Proteins in the plasma membrane fraction of human hCMEC/D3 brain endothelial cells [1-260 of 2348]

hCMEC/D3 is an immortalized human cerebral microvascular endothelial cell line used as an in vitro model of the blood-brain barrier. Here the plasma membrane was enriched away from other cellular membranes to survey cell-surface proteins.

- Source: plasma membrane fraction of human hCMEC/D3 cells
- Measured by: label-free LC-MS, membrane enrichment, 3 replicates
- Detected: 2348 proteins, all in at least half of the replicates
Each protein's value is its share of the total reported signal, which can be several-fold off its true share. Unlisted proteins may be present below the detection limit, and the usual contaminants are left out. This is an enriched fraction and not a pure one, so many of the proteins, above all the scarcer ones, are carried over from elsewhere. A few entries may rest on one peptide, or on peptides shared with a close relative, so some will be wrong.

| Gene | Amount (%) | Annotated in |
| --- | --- | --- |
| ANXA2 | 6 | secreted and extracellular space |
| AHNAK | 2.3 | nucleus |
| SOD2 | 1.5 | mitochondrion |
| HSPA5 | 1.5 | endoplasmic reticulum and melanosome |
| ATP5F1A | 1.3 | mitochondrion and cell membrane |
| HSPD1 | 1.1 | mitochondrion |
| MYH9 | 1.1 | cytoplasm and cytoskeleton |
| ANXA5 | 1.1 |  |
| ATP5F1B | 1.1 | mitochondrion |
| MYOF | 1 | cell membrane and nucleus |
| ANPEP | 1 | cell membrane |
| ANXA1 | 0.99 | nucleus and cytoplasm |
| GAPDH | 0.94 | cytoplasm and cytosol |
| ITGB1 | 0.93 | cell membrane and cell projection |
| CALR | 0.86 | endoplasmic reticulum and cytoplasm |
| MYO1C | 0.82 | cytoplasm and nucleus |
| HSP90B1 | 0.82 | endoplasmic reticulum and sarcoplasmic reticulum lumen |
| PDIA3 | 0.8 | endoplasmic reticulum and melanosome |
| CLTC | 0.76 | cytoplasmic vesicle membrane and membrane |
| ICAM1 | 0.68 | membrane |
| HSPA9 | 0.67 | mitochondrion and nucleus |
| RAB7A | 0.66 | cytoplasmic vesicle and phagosome membrane |
| CALM3 | 0.63 | cytoplasm and cytoskeleton |
| LAMP1 | 0.63 | lysosome and endosome membrane |
| MME | 0.63 | cell membrane |
| RTN4 | 0.62 | endoplasmic reticulum and cell membrane |
| ATP1A1 | 0.61 | cell membrane and basolateral cell membrane |
| EEF1A1 | 0.6 | cytoplasm and nucleus |
| B2M | 0.59 | secreted and cell surface |
| CANX | 0.59 | endoplasmic reticulum and mitochondrion |
| HLA-A | 0.59 | cell membrane and endoplasmic reticulum |
| MDH2 | 0.59 | mitochondrion |
| ANXA6 | 0.57 | cytoplasm and melanosome |
| LGALS1 | 0.56 | secreted and extracellular space |
| PSAP | 0.56 | lysosome and secreted |
| VDAC1 | 0.55 | mitochondrion and cell membrane |
| SPTAN1 | 0.55 | cytoplasm and cytoskeleton |
| IGF2R | 0.55 | Golgi and endosome membrane |
| VDAC2 | 0.55 | mitochondrion and membrane |
| TFRC | 0.54 | cell membrane and melanosome |
| FLNA | 0.54 | cytoplasm and cell cortex |
| PKM | 0.54 | cytoplasm and nucleus |
| VIM | 0.49 | cytoplasm and cytoskeleton |
| S100A10 | 0.46 |  |
| RPN1 | 0.42 | endoplasmic reticulum and melanosome |
| CSPG4 | 0.4 | cell membrane and apical cell membrane |
| SPTBN1 | 0.38 | cytoplasm and cytoskeleton |
| IQGAP1 | 0.38 | cell membrane and nucleus |
| PPIB | 0.37 | virion and endoplasmic reticulum |
| PHB2 | 0.36 | mitochondrion and cytoplasm |
| PHB1 | 0.35 | mitochondrion and nucleus |
| MYO1B | 0.35 |  |
| HSPE1 | 0.35 | mitochondrion |
| ITGA5 | 0.33 | cell membrane and cell junction |
| SLC25A3 | 0.33 | mitochondrion |
| GNAI2 | 0.32 | cytoplasm and cytoskeleton |
| FLNB | 0.32 | cytoplasm and cell cortex |
| MCAM | 0.32 | membrane |
| PDIA6 | 0.31 | endoplasmic reticulum and cell membrane |
| P4HB | 0.31 | endoplasmic reticulum and melanosome |
| ALDOA | 0.31 | cytoplasm and myofibril |
| CTNNA1 | 0.31 | cytoplasm and cytoskeleton |
| SLC3A2 | 0.3 | apical cell membrane and cell membrane |
| ITGA3 | 0.3 | cell membrane and cell projection |
| BSG | 0.3 | melanosome and cell membrane |
| PRDX3 | 0.29 | mitochondrion and cytoplasm |
| TUFM | 0.29 | mitochondrion |
| HADHA | 0.29 | mitochondrion |
| HSPA8 | 0.28 | cytoplasm and melanosome |
| GANAB | 0.27 | endoplasmic reticulum and Golgi |
| STOM | 0.27 | cell membrane and cytoplasm |
| CTNND1 | 0.27 | cell junction and adherens junction |
| CTSD | 0.26 | lysosome and melanosome |
| SCARB2 | 0.26 | lysosome |
| ALCAM | 0.26 | cell membrane and cell projection |
| RPS27A | 0.24 | cytoplasm and nucleus |
| LRPPRC | 0.24 | mitochondrion and nucleus |
| GOT2 | 0.24 | mitochondrion and cell membrane |
| GLUD1 | 0.23 | mitochondrion and endoplasmic reticulum |
| EEF2 | 0.23 | cytoplasm and nucleus |
| ENO1 | 0.23 | cytoplasm and cell membrane |
| PLEC | 0.23 | cytoplasm and cytoskeleton |
| HK1 | 0.23 | mitochondrion and cytoplasm |
| ACTB | 0.23 | cytoplasm and cytoskeleton |
| NT5E | 0.23 | cell membrane |
| SLC25A5 | 0.23 | mitochondrion and membrane |
| SHMT2 | 0.23 | mitochondrion and cytoplasm |
| ACTN4 | 0.23 | nucleus and cytoplasm |
| CAV1 | 0.22 | Golgi and cell membrane |
| CAVIN1 | 0.22 | membrane and caveola |
| CD9 | 0.22 | cell membrane and membrane |
| VAT1 | 0.22 | cytoplasm and mitochondrion |
| CKAP4 | 0.22 | endoplasmic reticulum and cell membrane |
| CFL1 | 0.22 | nucleus and cytoplasm |
| LRRC59 | 0.22 | microsome membrane and endoplasmic reticulum |
| PPIA | 0.21 | cytoplasm and secreted |
| SDCBP | 0.21 | cell junction and focal adhesion |
| HADHB | 0.21 | mitochondrion and endoplasmic reticulum |
| CYB5R3 | 0.21 | endoplasmic reticulum and mitochondrion |
| HLA-B | 0.21 | cell membrane and endoplasmic reticulum |
| MSN | 0.21 | cell membrane and cytoplasm |
| HSD17B10 | 0.21 | mitochondrion |
| TLN1 | 0.2 | cell projection and ruffle membrane |
| HSD17B4 | 0.2 | peroxisome |
| BASP1 | 0.2 | cell membrane and cell projection |
| ATP1B3 | 0.2 | apical cell membrane and basolateral cell membrane |
| FLOT1 | 0.2 | cell membrane and endosome |
| FLOT2 | 0.2 | cell membrane and membrane |
| GNB1 | 0.19 |  |
| CD59 | 0.19 | cell membrane and secreted |
| IMMT | 0.19 | mitochondrion |
| PRKDC | 0.19 | nucleus and nucleolus |
| ESYT1 | 0.19 | endoplasmic reticulum and cell membrane |
| CS | 0.19 | mitochondrion |
| RPN2 | 0.19 | endoplasmic reticulum |
| ATP6V1A | 0.19 | cytoplasm and cytosol |
| GNG12 | 0.18 | cell membrane |
| PDIA4 | 0.18 | endoplasmic reticulum and melanosome |
| EPHA2 | 0.17 | cell membrane and cell projection |
| CD44 | 0.17 | cell membrane and cell projection |
| GNB2 | 0.17 | cytoplasm and perinuclear region |
| LGALS3 | 0.17 | cytoplasm and nucleus |
| LDHA | 0.17 | cytoplasm |
| TPP1 | 0.17 | lysosome and melanosome |
| ITGA2 | 0.16 | membrane |
| NSF | 0.16 | cytoplasm |
| GBA1 | 0.16 | lysosome |
| EDIL3 | 0.16 | secreted |
| ATP5F1C | 0.16 | mitochondrion |
| C1QBP | 0.16 | mitochondrion and nucleus |
| CALU | 0.16 | endoplasmic reticulum and Golgi |
| ITGAV | 0.16 | cell membrane and cell junction |
| DYSF | 0.15 | cell membrane and sarcolemma |
| SLC25A24 | 0.15 | mitochondrion |
| ACO2 | 0.15 | mitochondrion |
| SQOR | 0.15 | mitochondrion |
| TUBB | 0.15 | cytoplasm and cytoskeleton |
| S100A11 | 0.15 | cytoplasm and nucleus |
| ATP2A2 | 0.15 | endoplasmic reticulum and sarcoplasmic reticulum membrane |
| VCP | 0.15 | cytoplasm and cytosol |
| CDC42 | 0.15 | cell membrane and cytoplasm |
| NCL | 0.15 | nucleus and nucleolus |
| SND1 | 0.14 | cytoplasm and nucleus |
| PFN1 | 0.14 | cytoplasm and cytoskeleton |
| VDAC3 | 0.14 | mitochondrion and membrane |
| ACTN1 | 0.14 | cytoplasm and cytoskeleton |
| MARCKS | 0.14 | cell membrane and cytoplasm |
| ATP6V1B2 | 0.14 | apical cell membrane and melanosome |
| MYL6 | 0.14 |  |
| COX5A | 0.14 | mitochondrion |
| ATP2B1 | 0.14 | cell membrane and basolateral cell membrane |
| TPI1 | 0.14 | cytoplasm |
| HEXB | 0.14 | lysosome and cytoplasmic vesicle |
| AP2A1 | 0.13 | cell membrane and membrane |
| SSBP1 | 0.13 | mitochondrion |
| SERPINH1 | 0.13 | endoplasmic reticulum |
| ACTG1 | 0.13 | cytoplasm and cytoskeleton |
| LAMP2 | 0.13 | lysosome and endosome membrane |
| SEC22B | 0.13 | endoplasmic reticulum and Golgi |
| DDOST | 0.13 | endoplasmic reticulum |
| ATP5PO | 0.13 | mitochondrion |
| H1-2 | 0.12 | nucleus and chromosome |
| SLC2A1 | 0.12 | cell membrane and melanosome |
| NPC1 | 0.12 | late endosome membrane and lysosome |
| RAB2A | 0.12 | endoplasmic reticulum and melanosome |
| ATP6V0D1 | 0.12 | membrane and lysosome |
| CD63 | 0.12 | cell membrane and lysosome |
| CORO1C | 0.12 | cell membrane and cell projection |
| LONP1 | 0.12 | mitochondrion |
| MTCH2 | 0.12 | mitochondrion |
| DNAJC13 | 0.12 | early endosome and early endosome membrane |
| FN1 | 0.11 | secreted and extracellular space |
| COX4I1 | 0.11 | mitochondrion |
| DLST | 0.11 | mitochondrion and nucleus |
| RAC1 | 0.11 | cell membrane and melanosome |
| MT-CO2 | 0.11 | mitochondrion |
| SLC16A3 | 0.11 | cell membrane and basolateral cell membrane |
| YWHAZ | 0.11 | cytoplasm and melanosome |
| RPLP0 | 0.11 | nucleus and cytoplasm |
| RPLP2 | 0.11 |  |
| EHD2 | 0.11 | cell membrane and membrane |
| PRDX5 | 0.11 | mitochondrion and cytoplasm |
| RPL4 | 0.11 | cytoplasm |
| CD47 | 0.11 | cell membrane |
| GNAS | 0.11 | cell membrane and apical cell membrane |
| IFITM3 | 0.11 | cell membrane and late endosome membrane |
| JUP | 0.11 | cell junction and adherens junction |
| UQCRC1 | 0.11 | mitochondrion |
| CTNNB1 | 0.1 | cytoplasm and nucleus |
| ATL3 | 0.1 | endoplasmic reticulum |
| HYOU1 | 0.1 | endoplasmic reticulum |
| UTRN | 0.1 | postsynaptic cell membrane and cytoplasm |
| ANXA11 | 0.1 | cytoplasm and melanosome |
| NRP1 | 0.1 | secreted and mitochondrion |
| LAMTOR1 | 0.1 | lysosome and late endosome membrane |
| LDHB | 0.099 | cytoplasm and mitochondrion |
| SLC25A11 | 0.099 | mitochondrion |
| PRKCSH | 0.098 | endoplasmic reticulum |
| MVP | 0.098 | cytoplasm and nucleus |
| ATAD3A | 0.097 | mitochondrion |
| PLXNB2 | 0.097 | cell membrane |
| HSP90AB1 | 0.097 | cytoplasm and melanosome |
| EPB41L3 | 0.096 | cytoplasm and cytoskeleton |
| LMAN1 | 0.096 | endoplasmic reticulum and Golgi |
| RPL7 | 0.096 | cytoplasm |
| ERAP1 | 0.095 | endoplasmic reticulum |
| ACAT1 | 0.094 | mitochondrion |
| KRT7 | 0.094 | cytoplasm |
| ALDH18A1 | 0.091 | mitochondrion |
| SLC25A6 | 0.091 | mitochondrion and membrane |
| AP2B1 | 0.089 | cell membrane and membrane |
| FH | 0.089 | mitochondrion and cytoplasm |
| MOGS | 0.088 | endoplasmic reticulum |
| RPL6 | 0.088 | cytoplasm and cytosol |
| HSD17B12 | 0.087 | endoplasmic reticulum |
| CTSB | 0.087 | lysosome and melanosome |
| RCN1 | 0.087 | endoplasmic reticulum |
| ECI2 | 0.086 | mitochondrion and peroxisome |
| YWHAE | 0.086 | nucleus and cytoplasm |
| CD82 | 0.086 | cell membrane and cytoplasmic vesicle |
| KRT18 | 0.085 | nucleus and cytoplasm |
| CD81 | 0.084 | cell membrane and basolateral cell membrane |
| ATP5PB | 0.083 | mitochondrion |
| DYNC1H1 | 0.082 | cytoplasm and cytoskeleton |
| H1-5 | 0.081 | nucleus and chromosome |
| ATP6V0A1 | 0.081 | cytoplasmic vesicle and clathrin-coated vesicle membrane |
| ATP5PD | 0.081 | mitochondrion |
| TMED10 | 0.081 | endoplasmic reticulum and Golgi |
| ECHS1 | 0.081 | mitochondrion |
| RPL7A | 0.081 | cytoplasm |
| GNA11 | 0.08 | cell membrane and cytoplasm |
| PRDX1 | 0.08 | cytoplasm and melanosome |
| OCIAD2 | 0.079 | endosome and mitochondrion |
| PICALM | 0.078 | cell membrane and membrane |
| STXBP3 | 0.078 | cytoplasm and cytosol |
| NCEH1 | 0.078 | cell membrane and microsome |
| SLC25A13 | 0.077 | mitochondrion |
| DPP4 | 0.077 | secreted and cell membrane |
| NPM1 | 0.077 | nucleus and nucleolus |
| RPL12 | 0.077 | cytoplasm |
| STX7 | 0.076 | early endosome membrane |
| COX6B1 | 0.076 | mitochondrion |
| LRP1 | 0.076 | cell membrane and membrane |
| SFXN3 | 0.076 | mitochondrion |
| RRAS | 0.075 | cell membrane |
| LACTB | 0.075 | mitochondrion |
| AP2A2 | 0.075 | cell membrane and membrane |
| UQCRC2 | 0.074 | mitochondrion |
| THY1 | 0.074 | cell membrane |
| DLD | 0.074 | mitochondrion and nucleus |
| ETFA | 0.074 | mitochondrion |
| PLP2 | 0.074 | membrane |
| NAPA | 0.074 | cell membrane |
| PGRMC2 | 0.073 | membrane and nucleus |
| PTTG1IP | 0.073 | membrane and cytoplasm |
| NRAS | 0.073 | cell membrane and Golgi |
| ACTR3 | 0.073 | cytoplasm and cytoskeleton |
| S100A6 | 0.072 | nucleus and cytoplasm |
| HPCAL1 | 0.072 | membrane |
| ERP29 | 0.072 | endoplasmic reticulum and melanosome |

Annexin A2 and AHNAK, both associated with the inner face of the plasma membrane, lead the list, and surface proteins such as ITGB1, ANPEP, ICAM1, MME, ATP1A1 and CSPG4 rank high. Mitochondrial and ER proteins remain abundant, so the fraction is enriched rather than pure. The pericyte marker CSPG4 far outranks the endothelial marker PECAM1, so these cells appear less typically endothelial than their name suggests.